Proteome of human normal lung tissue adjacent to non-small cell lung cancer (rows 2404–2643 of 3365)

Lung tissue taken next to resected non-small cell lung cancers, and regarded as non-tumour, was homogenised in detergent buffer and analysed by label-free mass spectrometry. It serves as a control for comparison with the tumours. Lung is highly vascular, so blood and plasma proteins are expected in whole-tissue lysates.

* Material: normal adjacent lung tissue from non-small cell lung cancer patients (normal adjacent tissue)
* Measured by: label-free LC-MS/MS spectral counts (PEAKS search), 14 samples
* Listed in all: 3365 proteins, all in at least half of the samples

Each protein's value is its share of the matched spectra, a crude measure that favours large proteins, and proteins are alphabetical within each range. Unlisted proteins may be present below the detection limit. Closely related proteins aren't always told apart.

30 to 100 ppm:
Multidrug resistance-associated protein 1 (ABCC1) [P33527]; Isobutyryl-CoA dehydrogenase, mitochondrial (ACAD8) [Q9UKU7]; Peroxisomal acyl-coenzyme A oxidase 3 (ACOX3) [O15254]; Adhesion G protein-coupled receptor E5 (ADGRE5) [P48960]; Adhesion G protein-coupled receptor L2 (ADGRL2) [O95490]; Retinaldehyde dehydrogenase 3 (ALDH1A3) [P47895]; Ankyrin repeat domain-containing protein 13A (ANKRD13A) [Q8IZ07]; Methylthioribulose-1-phosphate dehydratase (APIP) [Q96GX9]; Rho GTPase-activating protein 25 (ARHGAP25) [P42331]; Rho GTPase-activating protein 30 (ARHGAP30) [Q7Z6I6]; Rho GTPase-activating protein 4 (ARHGAP4) [P98171]; Rho GTPase-activating protein 45 (ARHGAP45) [Q92619]; Rho guanine nucleotide exchange factor 17 (ARHGEF17) [Q96PE2]; Arpin (ARPIN) [Q7Z6K5]; Arf-GAP with SH3 domain, ANK repeat and PH domain-containing protein 2 (ASAP2) [O43150]; Tether containing UBX domain for GLUT4 (ASPSCR1) [Q9BZE9]; ATPase family AAA domain-containing protein 3A (ATAD3A) [Q9NVI7]; ATP synthase F(0) complex subunit e, mitochondrial (ATP5ME) [P56385]; BRISC and BRCA1-A complex member 2 (BABAM2) [Q9NXR7]; BAG family molecular chaperone regulator 3 (BAG3) [O95817]; Bargin (BARGIN/SH3BP1) [Q6ZT62]; Dual E2 ubiquitin-conjugating enzyme/E3 ubiquitin-protein ligase BIRC6 (BIRC6) [Q9NR09].
Biogenesis of lysosome-related organelles complex 1 subunit 3 (BLOC1S3) [Q6QNY0]; BLOC-1-related complex subunit 6 (BORCS6) [Q96GS4]; UPF0696 protein C11orf68 (C11orf68) [Q9H3H3]; Caspase-7 (CASP7) [P55210]; 3-oxoacyl-[acyl-carrier-protein] reductase (CBR4) [Q8N4T8]; Chromobox protein homolog 1 (CBX1) [P83916]; Coiled-coil domain-containing protein 93 (CCDC93) [Q567U6]; CCN family member 5 (CCN5) [O76076]; Leukocyte surface antigen CD47 (CD47) [Q08722]; CD59 glycoprotein (CD59) [P13987]; Cell division cycle 5-like protein (CDC5L) [Q99459]; Calcium homeostasis endoplasmic reticulum protein (CHERP) [Q8IWX8]; Charged multivesicular body protein 6 (CHMP6) [Q96FZ7]; Cysteine and histidine-rich domain-containing protein 1 (CHORDC1) [Q9UHD1]; Cytosolic iron-sulfur assembly component 2B (CIAO2B) [Q9Y3D0]; Anamorsin (CIAPIN1) [Q6FI81]; Clustered mitochondria protein homolog (CLUH) [O75153]; COMM domain-containing protein 4 (COMMD4) [Q9H0A8]; Cytochrome c oxidase subunit 5B, mitochondrial (COX5B) [P10606]; Cytochrome c oxidase subunit 7A2, mitochondrial (COX7A2) [P14406]; Serine/threonine-protein phosphatase CPPED1 (CPPED1) [Q9BRF8]; Carboxypeptidase Q (CPQ) [Q9Y646].
Casein kinase II subunit beta (CSNK2B) [P67870]; Cleavage stimulation factor subunit 3 (CSTF3) [Q12996]; Beta-catenin-like protein 1 (CTNNBL1) [Q8WYA6]; Cytochrome P450 2S1 (CYP2S1) [Q96SQ9]; CYFIP-related Rac1 interactor A (CYRIA) [Q9H0Q0]; Disabled homolog 2-interacting protein (DAB2IP/RASAL2) [Q5VWQ8]; Drebrin (DBN1) [Q16643]; Dynactin subunit 3 (DCTN3) [O75935]; DCN1-like protein 1 (DCUN1D1) [Q96GG9]; Differentially expressed in FDCP 6 homolog (DEF6) [Q9H4E7]; DNA fragmentation factor subunit alpha (DFFA) [O00273]; Dehydrogenase/reductase SDR family member 4 (DHRS4) [Q9BTZ2]; Exosome complex exonuclease RRP44 (DIS3) [Q9Y2L1]; DnaJ homolog subfamily B member 4 (DNAJB4) [Q9UDY4]; DnaJ homolog subfamily C member 11 (DNAJC11) [Q9NVH1]; Dedicator of cytokinesis protein 1 (DOCK1) [Q14185]; Dual specificity protein phosphatase 23 (DUSP23) [Q9BVJ7]; Endothelin-converting enzyme 1 (ECE1) [P42892]; Eukaryotic translation initiation factor 1b (EIF1B) [O60739]; Translation initiation factor eIF2B subunit alpha (EIF2B1) [Q14232]; Translation initiation factor eIF2B subunit epsilon (EIF2B5) [Q13144]; Eukaryotic translation initiation factor 4H (EIF4H) [Q15056].
ER membrane protein complex subunit 3 (EMC3) [Q9P0I2]; ELKS/Rab6-interacting/CAST family member 1 (ERC1) [Q8IUD2]; Fetuin-B (FETUB) [Q9UGM5]; FHF complex subunit HOOK interacting protein 2A (FHIP2A) [Q5W0V3]; Flavin-containing monooxygenase 3 (FMO3) [P31513]; Fragile X messenger ribonucleoprotein 1 (FMR1) [Q06787]; Ketosamine-3-kinase (FN3KRP) [Q9HA64]; Protein farnesyltransferase subunit beta (FNTB) [P49356]; Alpha-ketoglutarate-dependent dioxygenase FTO (FTO) [Q9C0B1]; Polypeptide N-acetylgalactosaminyltransferase 2 (GALNT2) [Q10471]; Growth arrest-specific protein 7 (GAS7) [O60861]; Glutamine amidotransferase-like class 1 domain-containing protein 1 (GATD1) [Q8NB37]; GH3 domain-containing protein (GHDC) [Q8N2G8]; Glycerol kinase (GK/GK3) [P32189]; Glutamine synthetase (GLUL) [P15104]; Glia maturation factor gamma (GMFG) [O60234]; GTP-binding protein 1 (GTPBP1) [O00178]; Guanylate cyclase soluble subunit alpha-1 (GUCY1A1) [Q02108]; Histone H1.5 (H1-5) [P16401]; Histone H3.3 (H3-3A) [P84243]; Hemoglobin subunit zeta (HBZ) [P02008]; Tyrosine-protein kinase HCK (HCK) [P08631].
Haloacid dehalogenase-like hydrolase domain-containing protein 2 (HDHD2) [Q9H0R4]; Serine protease HTRA1 (HTRA1) [Q92743]; Voltage-gated hydrogen channel 1 (HVCN1) [Q96D96]; Putative hydroxypyruvate isomerase (HYI) [Q5T013]; Interferon-induced protein with tetratricopeptide repeats 2 (IFIT2) [P09913]; Immunoglobulin kappa variable 4-1 (IGKV4-1) [P06312]; Interleukin-33 (IL33) [O95760]; Intelectin-1 (ITLN1) [Q8WWA0]; Inosine triphosphate pyrophosphatase (ITPA) [Q9BY32]; Trans-3-hydroxy-L-proline dehydratase (L3HYPDH) [Q96EM0]; Lysosome-associated membrane glycoprotein 3 (LAMP3) [Q9UQV4]; LanC-like protein 2 (LANCL2) [Q9NS86]; Inner nuclear membrane protein Man1 (LEMD3) [Q9Y2U8]; LIM and senescent cell antigen-like-containing domain protein 2 (LIMS2) [Q7Z4I7]; Lipase maturation factor 2 (LMF2) [Q9BU23]; Leucine-rich repeat-containing protein 40 (LRRC40) [Q9H9A6]; Leucine-rich repeat-containing protein 57 (LRRC57) [Q8N9N7]; U6 snRNA-associated Sm-like protein LSm4 (LSM4) [Q9Y4Z0]; Luc7-like protein 3 (LUC7L3) [O95232]; Lysophospholipase-like protein 1 (LYPLAL1) [Q5VWZ2]; Leucine zipper transcription factor-like protein 1 (LZTFL1) [Q9NQ48]; Protein mab-21-like 4 (MAB21L4) [Q08AI8].
Alpha-mannosidase 2C1 (MAN2C1) [Q9NTJ4]; Dual specificity mitogen-activated protein kinase kinase 4 (MAP2K4) [P45985]; Mannan-binding lectin serine protease 2 (MASP2) [O00187]; Muscleblind-like protein 1 (MBNL1) [Q9NR56]; Malignant T-cell-amplified sequence 1 (MCTS1) [Q9ULC4]; Methylated-DNA--protein-cysteine methyltransferase (MGMT) [P16455]; Corrinoid adenosyltransferase MMAB (MMAB) [Q96EY8]; Multimerin-1 (MMRN1) [Q13201]; Myelin protein zero-like protein 1 (MPZL1) [O95297]; Large ribosomal subunit protein mL44 (MRPL44) [Q9H9J2]; Serine/threonine-protein kinase mTOR (MTOR) [P42345]; Exosome RNA helicase MTR4 (MTREX) [P42285]; Diphosphomevalonate decarboxylase (MVD) [P53602]; NEDD4-binding protein 1 (N4BP1) [O75113]; N-acylethanolamine-hydrolyzing acid amidase (NAAA) [Q02083]; Neutrophil cytosol factor 4 (NCF4) [Q15080]; SH2/SH3 adapter protein NCK1 (NCK1) [P16333]; Protein NDRG3 (NDRG3) [Q9UGV2]; NADH dehydrogenase [ubiquinone] iron-sulfur protein 4, mitochondrial (NDUFS4) [O43181]; Adaptin ear-binding coat-associated protein 2 (NECAP2) [Q9NVZ3]; Ubiquitin-like protein NEDD8 (NEDD8) [Q15843]; Negative elongation factor A (NELFA) [Q9H3P2].
NFU1 iron-sulfur cluster scaffold homolog, mitochondrial (NFU1) [Q9UMS0]; Nischarin (NISCH) [Q9Y2I1]; NLR family member X1 (NLRX1) [Q86UT6]; Nuclear receptor-binding protein (NRBP1) [Q9UHY1]; Nuclear pore complex protein Nup214 (NUP214) [P35658]; Nuclear pore glycoprotein p62 (NUP62) [P37198]; Nuclear pore complex protein Nup88 (NUP88) [Q99567]; Nuclear pore complex protein Nup98-Nup96 (NUP98) [P52948]; 2'-5'-oligoadenylate synthase 2 (OAS2) [P29728]; Palmdelphin (PALMD) [Q9NP74]; Pantothenate kinase 2, mitochondrial (PANK2) [Q9BZ23]; Poly(A) polymerase alpha (PAPOLA) [P51003]; 2',5'-phosphodiesterase 12 (PDE12) [Q6L8Q7]; [Pyruvate dehydrogenase (acetyl-transferring)] kinase isozyme 3, mitochondrial (PDK3) [Q15120]; Chronophin (PDXP) [Q96GD0]; Platelet endothelial aggregation receptor 1 (PEAR1) [Q5VY43]; Peroxisomal membrane protein 11B (PEX11B) [O96011]; Peptidoglycan recognition protein 1 (PGLYRP1) [O75594]; Pleckstrin homology-like domain family B member 1 (PHLDB1) [Q86UU1]; Phytanoyl-CoA dioxygenase domain-containing protein 1 (PHYHD1) [Q5SRE7]; Phosphatidylinositol 5-phosphate 4-kinase type-2 beta (PIP4K2B) [P78356]; Procollagen-lysine,2-oxoglutarate 5-dioxygenase 1 (PLOD1) [Q02809].
Plexin-D1 (PLXND1) [Q9Y4D7]; Polyribonucleotide nucleotidyltransferase 1, mitochondrial (PNPT1) [Q8TCS8]; Podocalyxin (PODXL) [O00592]; Serine/threonine-protein phosphatase 4 regulatory subunit 1 (PPP4R1) [Q8TF05]; Protein kinase C alpha type (PRKCA) [P17252]; Ribose-phosphate pyrophosphokinase 2 (PRPS2) [P11908]; Peroxiredoxin-like 2A (PRXL2A) [Q9BRX8]; Peroxidasin homolog (PXDN) [Q92626]; Rab11 family-interacting protein 1 (RAB11FIP1/RAB11FIP2) [Q6WKZ4]; Ras-related protein Rab-2B (RAB2B) [Q8WUD1]; Ras-related protein Rab-34 (RAB34) [Q9BZG1]; Rab-like protein 6 (RABL6) [Q3YEC7]; RNA-binding protein 14 (RBM14) [Q96PK6]; RNA-binding protein 4 (RBM4) [Q9BWF3]; Protein RER1 (RER1) [O15258]; Oligoribonuclease, mitochondrial (REXO2) [Q9Y3B8]; Ral guanine nucleotide dissociation stimulator-like 2 (RGL2) [O15211]; Regucalcin (RGN) [Q15493]; Blood group Rh(CE) polypeptide (RHCE/RHD) [P18577]; Rho-related GTP-binding protein RhoC (RHOC) [P08134]; Regulator of microtubule dynamics protein 2 (RMDN2) [Q96LZ7]; Large ribosomal subunit protein uL5 (RPL11) [P62913].
Large ribosomal subunit protein eL21 (RPL21) [P46778]; Large ribosomal subunit protein eL27 (RPL27) [P61353]; Small ribosomal subunit protein eS26 (RPS26) [P62854]; Ras-related GTP-binding protein A (RRAGA) [Q7L523]; Ribonucleoside-diphosphate reductase subunit M2 B (RRM2B) [Q7LG56]; RUS family member 1 (RUSF1) [Q96GQ5]; Secretory carrier-associated membrane protein 3 (SCAMP3) [O14828]; P-selectin (SELP) [P16109]; Plasma serine protease inhibitor (SERPINA5) [P05154]; Histone-lysine N-methyltransferase SETD7 (SETD7) [Q8WTS6]; Small glutamine-rich tetratricopeptide repeat-containing protein alpha (SGTA) [O43765]; Solute carrier family 12 member 2 (SLC12A2) [P55011]; Monocarboxylate transporter 1 (SLC16A1) [P53985]; Mitochondrial glutamate carrier 1 (SLC25A22) [Q9H936]; Solute carrier family 35 member E1 (SLC35E1) [Q96K37]; SWI/SNF-related matrix-associated actin-dependent regulator of chromatin subfamily A member 2 (SMARCA2) [P51531]; Vacuolar-sorting protein SNF8 (SNF8) [Q96H20]; U1 small nuclear ribonucleoprotein A (SNRPA) [P09012]; Sorting nexin-30 (SNX30) [Q5VWJ9]; Protein spinster homolog 1 (SPNS1) [Q9H2V7]; Signal recognition particle receptor subunit alpha (SRPRA) [P08240]; Serine/arginine repetitive matrix protein 2 (SRRM2) [Q9UQ35].
Serine/arginine-rich splicing factor 9 (SRSF9) [Q13242]; STAM-binding protein (STAMBP) [O95630]; Signal transducer and activator of transcription 2 (STAT2) [P52630]; Starch-binding domain-containing protein 1 (STBD1) [O95210]; Metalloreductase STEAP4 (STEAP4) [Q687X5]; Serine/threonine-protein kinase 3 (STK3) [Q13188]; Serine/threonine-protein kinase 4 (STK4) [Q13043]; Sulfotransferase 2B1 (SULT2B1) [O00204]; Synaptopodin (SYNPO) [Q8N3V7]; Translational activator of cytochrome c oxidase 1 (TACO1) [Q9BSH4]; TATA-binding protein-associated factor 2N (TAF15) [Q92804]; Tapasin-related protein (TAPBPL) [Q9BX59]; Tax1-binding protein 3 (TAX1BP3) [O14907]; Trans-Golgi network integral membrane protein 2 (TGOLN2) [O43493]; Thymocyte nuclear protein 1 (THYN1) [Q9P016]; Metalloproteinase inhibitor 3 (TIMP3) [P35625]; Protein lifeguard 3 (TMBIM1) [Q969X1]; Putative divalent cation/proton antiporter TMEM165 (TMEM165) [Q9HC07]; Transmembrane protein 33 (TMEM33) [P57088]; Tumor necrosis factor alpha-induced protein 2 (TNFAIP2) [Q03169]; Tumor protein p53-inducible protein 11 (TP53I11) [O14683]; E3 ubiquitin-protein ligase TRIM47 (TRIM47) [Q96LD4].
CCA tRNA nucleotidyltransferase 1, mitochondrial (TRNT1) [Q96Q11]; Transient receptor potential cation channel subfamily V member 2 (TRPV2) [Q9Y5S1]; TSC22 domain family protein 4 (TSC22D4) [Q9Y3Q8]; Alpha-taxilin (TXLNA) [P40222]; Thioredoxin, mitochondrial (TXN2) [Q99757]; Ubiquitin-associated domain-containing protein 1 (UBAC1) [Q9BSL1]; Ubiquitin-conjugating enzyme E2 K (UBE2K) [P61086]; Ubiquitin-protein ligase E3A (UBE3A) [Q05086]; Ubiquitin-like domain-containing CTD phosphatase 1 (UBLCP1) [Q8WVY7]; Cytochrome b-c1 complex subunit 9 (UQCR10) [Q9UDW1]; Vesicle-associated membrane protein 7 (VAMP7) [P51809]; Guanine nucleotide exchange factor VAV2 (VAV2) [P52735]; Vacuolar protein sorting-associated protein 4A (VPS4A) [Q9UN37]; WASH complex subunit 2A (WASHC2A/WASHC2C) [Q641Q2]; WD repeat and FYVE domain-containing protein 1 (WDFY1) [Q8IWB7]; WD repeat-containing protein 5 (WDR5) [P61964]; WD repeat-containing protein 81 (WDR81) [Q562E7]; WD repeat-containing protein 91 (WDR91) [A4D1P6]; Synaptobrevin homolog YKT6 (YKT6) [O15498]; Zinc finger ZZ-type and EF-hand domain-containing protein 1 (ZZEF1) [O43149].